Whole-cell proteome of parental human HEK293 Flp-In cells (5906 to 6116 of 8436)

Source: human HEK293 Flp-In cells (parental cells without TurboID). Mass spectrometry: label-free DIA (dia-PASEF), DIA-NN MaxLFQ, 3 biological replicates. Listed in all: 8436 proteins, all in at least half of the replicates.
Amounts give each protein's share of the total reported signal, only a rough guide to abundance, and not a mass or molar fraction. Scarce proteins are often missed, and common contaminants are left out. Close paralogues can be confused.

5906. EXOG – Nuclease EXOG, mitochondrial [Q9Y2C4] | 17 ppm
5907. SS18 – Protein SSXT [Q15532] | 17 ppm
5908. SNX15 – Sorting nexin-15 [Q9NRS6] | 17 ppm
5909. EIF1B – Eukaryotic translation initiation factor 1b [O60739] | 17 ppm
5910. GPATCH2 – G patch domain-containing protein 2 [Q9NW75] | 17 ppm
5911. MYADM – Myeloid-associated differentiation marker [Q96S97] | 17 ppm
5912. KDM4A – Lysine-specific demethylase 4A [O75164] | 17 ppm
5913. LARGE1 – Xylosyl- and glucuronyltransferase LARGE1 [O95461] | 17 ppm
5914. TAF9 – Transcription initiation factor TFIID subunit 9 [Q16594] | 17 ppm
5915. SUPT20H – Transcription factor SPT20 homolog [Q8NEM7] | 17 ppm
5916. RHBDD3 – Rhomboid domain-containing protein 3 [Q9Y3P4] | 17 ppm
5917. MYC – Myc proto-oncogene protein [P01106] | 17 ppm
5918. TSPAN6 – Tetraspanin-6 [O43657] | 17 ppm
5919. INTS8 – Integrator complex subunit 8 [Q75QN2] | 17 ppm
5920. NSMAF – Protein FAN [Q92636] | 17 ppm
5921. IREB2 – Iron-responsive element-binding protein 2 [P48200] | 17 ppm
5922. EPHX2 – Bifunctional epoxide hydrolase 2 [P34913] | 17 ppm
5923. WDSUB1 – WD repeat, SAM and U-box domain-containing protein 1 [Q8N9V3] | 17 ppm
5924. HOXA9 – Homeobox protein Hox-A9 [P31269] | 17 ppm
5925. PNPLA6 – Patatin-like phospholipase domain-containing protein 6 [Q8IY17] | 17 ppm
5926. INO80E – INO80 complex subunit E [Q8NBZ0] | 17 ppm
5927. TMEM131L – Transmembrane protein 131-like [A2VDJ0] | 17 ppm
5928. RFX5 – DNA-binding protein RFX5 [P48382] | 17 ppm
5929. VTI1A – Vesicle transport through interaction with t-SNAREs homolog 1A [Q96AJ9] | 17 ppm
5930. TXNL4B – Thioredoxin-like protein 4B [Q9NX01] | 17 ppm
5931. REEP2 – Receptor expression-enhancing protein 2 [Q9BRK0] | 17 ppm
5932. ARSA – Arylsulfatase A [P15289] | 17 ppm
5933. NAT1 – Arylamine N-acetyltransferase 1 [P18440] | 17 ppm
5934. TTF1 – Transcription termination factor 1 [Q15361] | 17 ppm
5935. COA1 – Cytochrome c oxidase assembly factor 1 homolog [Q9GZY4] | 17 ppm
5936. JUND – Transcription factor JunD [P17535] | 17 ppm
5937. BNIP2 – BCL2/adenovirus E1B 19 kDa protein-interacting protein 2 [Q12982] | 17 ppm
5938. MAPKAP1 – Target of rapamycin complex 2 subunit MAPKAP1 [Q9BPZ7] | 17 ppm
5939. BLOC1S6 – Biogenesis of lysosome-related organelles complex 1 subunit 6 [Q9UL45] | 17 ppm
5940. TTYH3 – Protein tweety homolog 3 [Q9C0H2] | 17 ppm
5941. WDR59 – GATOR2 complex protein WDR59 [Q6PJI9] | 17 ppm
5942. MLYCD – Malonyl-CoA decarboxylase, mitochondrial [O95822] | 17 ppm
5943. RYBP – RING1 and YY1-binding protein [Q8N488] | 17 ppm
5944. CACTIN – Splicing factor Cactin [Q8WUQ7] | 17 ppm
5945. DAP – Death-associated protein 1 [P51397] | 17 ppm
5946. SEC14L1 – SEC14-like protein 1 [Q92503] | 17 ppm
5947. BLTP3A – Bridge-like lipid transfer protein family member 3A [Q6BDS2] | 17 ppm
5948. DHRS13 – Dehydrogenase/reductase SDR family member 13 [Q6UX07] | 17 ppm
5949. ZMYM1 – Zinc finger MYM-type protein 1 [Q5SVZ6] | 17 ppm
5950. ASPM – Abnormal spindle-like microcephaly-associated protein [Q8IZT6] | 17 ppm
5951. TWSG1 – Twisted gastrulation protein homolog 1 [Q9GZX9] | 17 ppm
5952. C5orf24 – UPF0461 protein C5orf24 [Q7Z6I8] | 17 ppm
5953. PAN3 – PAN2-PAN3 deadenylation complex subunit PAN3 [Q58A45] | 17 ppm
5954. ABCB8 – Mitochondrial potassium channel ATP-binding subunit [Q9NUT2] | 17 ppm
5955. IGSF8 – Immunoglobulin superfamily member 8 [Q969P0] | 17 ppm
5956. SQLE – Squalene monooxygenase [Q14534] | 17 ppm
5957. TBC1D2B – TBC1 domain family member 2B [Q9UPU7] | 17 ppm
5958. CISD3 – CDGSH iron-sulfur domain-containing protein 3, mitochondrial [P0C7P0] | 17 ppm
5959. CRTC3 – CREB-regulated transcription coactivator 3 [Q6UUV7] | 17 ppm
5960. ABTB3 – Ankyrin repeat- and BTB/POZ domain-containing protein 3 [A6QL63] | 17 ppm
5961. ECT2 – Protein ECT2 [Q9H8V3] | 17 ppm
5962. TMEM87A – Transmembrane protein 87A [Q8NBN3] | 17 ppm
5963. ZFAND5 – AN1-type zinc finger protein 5 [O76080] | 17 ppm
5964. BACH1 – Transcription regulator protein BACH1 [O14867] | 17 ppm
5965. SAT2 – Thialysine N-epsilon-acetyltransferase [Q96F10] | 17 ppm
5966. PTPRA – Receptor-type tyrosine-protein phosphatase alpha [P18433] | 17 ppm
5967. SLC1A1 – Excitatory amino acid transporter 3 [P43005] | 17 ppm
5968. CBR4 – 3-oxoacyl-[acyl-carrier-protein] reductase [Q8N4T8] | 17 ppm
5969. NCOR2 – Nuclear receptor corepressor 2 [Q9Y618] | 17 ppm
5970. ATG12 – Ubiquitin-like protein ATG12 [O94817] | 17 ppm
5971. DESI2 – Deubiquitinase DESI2 [Q9BSY9] | 17 ppm
5972. CDK19 – Cyclin-dependent kinase 19 [Q9BWU1] | 17 ppm
5973. SYT1 – Synaptotagmin-1 [P21579] | 17 ppm
5974. DNMT3B – DNA (cytosine-5)-methyltransferase 3B [Q9UBC3] | 17 ppm
5975. ZFTRAF1 – Zinc finger TRAF-type-containing protein 1 [P0DTL6] | 17 ppm
5976. GLI2 – Zinc finger protein GLI2 [P10070] | 17 ppm
5977. NHSL1 – NHS-like protein 1 [Q5SYE7] | 17 ppm
5978. CNNM4 – Metal transporter CNNM4 [Q6P4Q7] | 17 ppm
5979. RC3H2 – Roquin-2 [Q9HBD1] | 17 ppm
5980. USP30 – Ubiquitin carboxyl-terminal hydrolase 30 [Q70CQ3] | 17 ppm
5981. TRAF3 – TNF receptor-associated factor 3 [Q13114] | 17 ppm
5982. SUV39H2 – Histone-lysine N-methyltransferase SUV39H2 [Q9H5I1] | 17 ppm
5983. MED21 – Mediator of RNA polymerase II transcription subunit 21 [Q13503] | 17 ppm
5984. CRACD – Capping protein-inhibiting regulator of actin dynamics [Q6ZU35] | 17 ppm
5985. NCEH1 – Neutral cholesterol ester hydrolase 1 [Q6PIU2] | 17 ppm
5986. NPTX1 – Neuronal pentraxin-1 [Q15818] | 17 ppm
5987. GSTA4 – Glutathione S-transferase A4 [O15217] | 17 ppm
5988. BEND3 – BEN domain-containing protein 3 [Q5T5X7] | 17 ppm
5989. ORMDL3 – ORM1-like protein 3 [Q8N138] | 17 ppm
5990. RAB39A – Ras-related protein Rab-39A [Q14964] | 17 ppm
5991. SPAG1 – Sperm-associated antigen 1 [Q07617] | 17 ppm
5992. OSTM1 – Osteopetrosis-associated transmembrane protein 1 [Q86WC4] | 17 ppm
5993. GALT – Galactose-1-phosphate uridylyltransferase [P07902] | 17 ppm
5994. SNX24 – Sorting nexin-24 [Q9Y343] | 17 ppm
5995. BRPF1 – Peregrin [P55201] | 17 ppm
5996. DHRS11 – Dehydrogenase/reductase SDR family member 11 [Q6UWP2] | 17 ppm
5997. BOLA3 – BolA-like protein 3 [Q53S33] | 17 ppm
5998. SHARPIN – Sharpin [Q9H0F6] | 17 ppm
5999. SYNRG – Synergin gamma [Q9UMZ2] | 17 ppm
6000. COQ5 – 2-methoxy-6-polyprenyl-1,4-benzoquinol methylase, mitochondrial [Q5HYK3] | 17 ppm
6001. TMSB4X – Thymosin beta-4 [P62328] | 17 ppm
6002. FAM234B – Protein FAM234B [A2RU67] | 17 ppm
6003. SESTD1 – SEC14 domain and spectrin repeat-containing protein 1 [Q86VW0] | 17 ppm
6004. PISD – Phosphatidylserine decarboxylase proenzyme, mitochondrial [Q9UG56] | 17 ppm
6005. HMGCL – Hydroxymethylglutaryl-CoA lyase, mitochondrial [P35914] | 17 ppm
6006. NTAN1 – Protein N-terminal asparagine amidohydrolase [Q96AB6] | 17 ppm
6007. RSAD1 – Radical S-adenosyl methionine domain-containing protein 1, mitochondrial [Q9HA92] | 17 ppm
6008. DNAJC6 – Auxilin [O75061] | 17 ppm
6009. TEX30 – Testis-expressed protein 30 [Q5JUR7] | 17 ppm
6010. MFAP3 – Microfibril-associated glycoprotein 3 [P55082] | 17 ppm
6011. MADD – MAP kinase-activating death domain protein [Q8WXG6] | 17 ppm
6012. NEURL4 – Neuralized-like protein 4 [Q96JN8] | 17 ppm
6013. MYSM1 – Deubiquitinase MYSM1 [Q5VVJ2] | 17 ppm
6014. FPGT – Fucose-1-phosphate guanylyltransferase [O14772] | 17 ppm
6015. ZNF579 – Zinc finger protein 579 [Q8NAF0] | 17 ppm
6016. TRIT1 – tRNA dimethylallyltransferase [Q9H3H1] | 17 ppm
6017. TECPR1 – Tectonin beta-propeller repeat-containing protein 1 [Q7Z6L1] | 17 ppm
6018. GDAP2 – Ganglioside-induced differentiation-associated protein 2 [Q9NXN4] | 17 ppm
6019. PMS2 – Mismatch repair endonuclease PMS2 [P54278] | 17 ppm
6020. KSR1 – Kinase suppressor of Ras 1 [Q8IVT5] | 17 ppm
6021. NOCT – Nocturnin [Q9UK39] | 16 ppm
6022. VPS39 – Vam6/Vps39-like protein [Q96JC1] | 16 ppm
6023. RANGRF – Ran guanine nucleotide release factor [Q9HD47] | 16 ppm
6024. DGKH – Diacylglycerol kinase eta [Q86XP1] | 16 ppm
6025. FBXO3 – F-box only protein 3 [Q9UK99] | 16 ppm
6026. ARRB1 – Beta-arrestin-1 [P49407] | 16 ppm
6027. SYK – Tyrosine-protein kinase SYK [P43405] | 16 ppm
6028. STK25 – Serine/threonine-protein kinase 25 [O00506] | 16 ppm
6029. KDM1B – Lysine-specific histone demethylase 2 [Q8NB78] | 16 ppm
6030. KANSL2 – KAT8 regulatory NSL complex subunit 2 [Q9H9L4] | 16 ppm
6031. SMG5 – Nonsense-mediated mRNA decay factor SMG5 [Q9UPR3] | 16 ppm
6032. AP4B1 – AP-4 complex subunit beta-1 [Q9Y6B7] | 16 ppm
6033. FGD1 – FYVE, RhoGEF and PH domain-containing protein 1 [P98174] | 16 ppm
6034. RALGPS2 – Ras-specific guanine nucleotide-releasing factor RalGPS2 [Q86X27] | 16 ppm
6035. SENP8 – Sentrin-specific protease 8 [Q96LD8] | 16 ppm
6036. ATE1 – Arginyl-tRNA--protein transferase 1 [O95260] | 16 ppm
6037. ESCO2 – N-acetyltransferase ESCO2 [Q56NI9] | 16 ppm
6038. ENDOD1 – Endonuclease domain-containing 1 protein [O94919] | 16 ppm
6039. PLEKHG2 – Pleckstrin homology domain-containing family G member 2 [Q9H7P9] | 16 ppm
6040. C2orf69 – Mitochondrial protein C2orf69 [Q8N8R5] | 16 ppm
6041. DTX3L – E3 ubiquitin-protein ligase DTX3L [Q8TDB6] | 16 ppm
6042. CTDNEP1 – CTD nuclear envelope phosphatase 1 [O95476] | 16 ppm
6043. ZBED1 – E3 SUMO-protein ligase ZBED1 [O96006] | 16 ppm
6044. TRPT1 – tRNA 2'-phosphotransferase 1 [Q86TN4] | 16 ppm
6045. SCD5 – Stearoyl-CoA desaturase 5 [Q86SK9] | 16 ppm
6046. LHPP – Phospholysine phosphohistidine inorganic pyrophosphate phosphatase [Q9H008] | 16 ppm
6047. POU3F2 – POU domain, class 3, transcription factor 2 [P20265] | 16 ppm
6048. VAMP4 – Vesicle-associated membrane protein 4 [O75379] | 16 ppm
6049. DNAJC1 – DnaJ homolog subfamily C member 1 [Q96KC8] | 16 ppm
6050. KDM5A – Lysine-specific demethylase 5A [P29375] | 16 ppm
6051. KIF5A – Kinesin heavy chain isoform 5A [Q12840] | 16 ppm
6052. ZZZ3 – ZZ-type zinc finger-containing protein 3 [Q8IYH5] | 16 ppm
6053. CYBA – Cytochrome b-245 light chain [P13498] | 16 ppm
6054. TRIM4 – E3 ubiquitin-protein ligase TRIM4 [Q9C037] | 16 ppm
6055. ERCC5 – DNA excision repair protein ERCC-5 [P28715] | 16 ppm
6056. IQSEC1 – IQ motif and SEC7 domain-containing protein 1 [Q6DN90] | 16 ppm
6057. KAT6B – Histone acetyltransferase KAT6B [Q8WYB5] | 16 ppm
6058. FAM177A1 – Protein FAM177A1 [Q8N128] | 16 ppm
6059. CNPY4 – Protein canopy homolog 4 [Q8N129] | 16 ppm
6060. FBRSL1 – Fibrosin-1-like protein [Q9HCM7] | 16 ppm
6061. CNOT6L – CCR4-NOT transcription complex subunit 6-like [Q96LI5] | 16 ppm
6062. MAN1A2 – Mannosyl-oligosaccharide 1,2-alpha-mannosidase IB [O60476] | 16 ppm
6063. COQ6 – Ubiquinone biosynthesis monooxygenase COQ6, mitochondrial [Q9Y2Z9] | 16 ppm
6064. ZNF324 – Zinc finger protein 324A [O75467] | 16 ppm
6065. LPGAT1 – Acyl-CoA:lysophosphatidylglycerol acyltransferase 1 [Q92604] | 16 ppm
6066. THBS1 – Thrombospondin-1 [P07996] | 16 ppm
6067. ITGB5 – Integrin beta-5 [P18084] | 16 ppm
6068. FDX2 – Ferredoxin-2, mitochondrial [Q6P4F2] | 16 ppm
6069. PIAS1 – E3 SUMO-protein ligase PIAS1 [O75925] | 16 ppm
6070. MCUB – Calcium uniporter regulatory subunit MCUb, mitochondrial [Q9NWR8] | 16 ppm
6071. MTUS1 – Microtubule-associated tumor suppressor 1 [Q9ULD2] | 16 ppm
6072. PPP2R3C – Serine/threonine-protein phosphatase 2A regulatory subunit B'' subunit gamma [Q969Q6] | 16 ppm
6073. GATA6 – Transcription factor GATA-6 [Q92908] | 16 ppm
6074. DIPK2A – Divergent protein kinase domain 2A [Q8NDZ4] | 16 ppm
6075. SPOP – Speckle-type POZ protein [O43791] | 16 ppm
6076. DNAJC24 – DnaJ homolog subfamily C member 24 [Q6P3W2] | 16 ppm
6077. CAMKK1 – Calcium/calmodulin-dependent protein kinase kinase 1 [Q8N5S9] | 16 ppm
6078. NFATC1 – Nuclear factor of activated T-cells, cytoplasmic 1 [O95644] | 16 ppm
6079. ACP6 – Lysophosphatidic acid phosphatase type 6 [Q9NPH0] | 16 ppm
6080. MTFMT – Methionyl-tRNA formyltransferase, mitochondrial [Q96DP5] | 16 ppm
6081. PARS2 – Probable proline--tRNA ligase, mitochondrial [Q7L3T8] | 16 ppm
6082. KIF7 – Kinesin-like protein KIF7 [Q2M1P5] | 16 ppm
6083. IGF1R – Insulin-like growth factor 1 receptor [P08069] | 16 ppm
6084. CLK2 – Dual specificity protein kinase CLK2 [P49760] | 16 ppm
6085. CHN1 – N-chimaerin [P15882] | 16 ppm
6086. MAP2K5 – Dual specificity mitogen-activated protein kinase kinase 5 [Q13163] | 16 ppm
6087. ROR2 – Tyrosine-protein kinase transmembrane receptor ROR2 [Q01974] | 16 ppm
6088. NPHP4 – Nephrocystin-4 [O75161] | 16 ppm
6089. SETX – Probable helicase senataxin [Q7Z333] | 16 ppm
6090. BCAM – Basal cell adhesion molecule [P50895] | 16 ppm
6091. MAPK8 – Mitogen-activated protein kinase 8 [P45983] | 16 ppm
6092. SORL1 – Sortilin-related receptor [Q92673] | 16 ppm
6093. PI4K2B – Phosphatidylinositol 4-kinase type 2-beta [Q8TCG2] | 16 ppm
6094. GAB1 – GRB2-associated-binding protein 1 [Q13480] | 16 ppm
6095. FANCG – Fanconi anemia group G protein [O15287] | 16 ppm
6096. BRCA2 – Breast cancer type 2 susceptibility protein [P51587] | 16 ppm
6097. SDHAF2 – Succinate dehydrogenase assembly factor 2, mitochondrial [Q9NX18] | 16 ppm
6098. CCNY – Cyclin-Y [Q8ND76] | 16 ppm
6099. GEN1 – Flap endonuclease GEN homolog 1 [Q17RS7] | 16 ppm
6100. XPC – DNA repair protein complementing XP-C cells [Q01831] | 16 ppm
6101. ZNF771 – Zinc finger protein 771 [Q7L3S4] | 16 ppm
6102. LMTK2 – Serine/threonine-protein kinase LMTK2 [Q8IWU2] | 16 ppm
6103. MIS18BP1 – Mis18-binding protein 1 [Q6P0N0] | 16 ppm
6104. NOTCH1 – Neurogenic locus notch homolog protein 1 [P46531] | 16 ppm
6105. TMLHE – Trimethyllysine dioxygenase, mitochondrial [Q9NVH6] | 16 ppm
6106. RUSF1 – RUS family member 1 [Q96GQ5] | 16 ppm
6107. MTMR4 – Phosphatidylinositol-3,5-bisphosphate 3-phosphatase MTMR4 [Q9NYA4] | 16 ppm
6108. CPTP – Ceramide-1-phosphate transfer protein [Q5TA50] | 16 ppm
6109. JAM3 – Junctional adhesion molecule C [Q9BX67] | 16 ppm
6110. ABL2 – Tyrosine-protein kinase ABL2 [P42684] | 16 ppm
6111. COBLL1 – Cordon-bleu protein-like 1 [Q53SF7] | 16 ppm
6112. MEF2D – Myocyte-specific enhancer factor 2D [Q14814] | 16 ppm
6113. ADAM9 – Disintegrin and metalloproteinase domain-containing protein 9 [Q13443] | 16 ppm
6114. ATP9A – Probable phospholipid-transporting ATPase IIA [O75110] | 16 ppm
6115. CADM4 – Cell adhesion molecule 4 [Q8NFZ8] | 16 ppm
6116. TNFAIP8 – Tumor necrosis factor alpha-induced protein 8 [O95379] | 16 ppm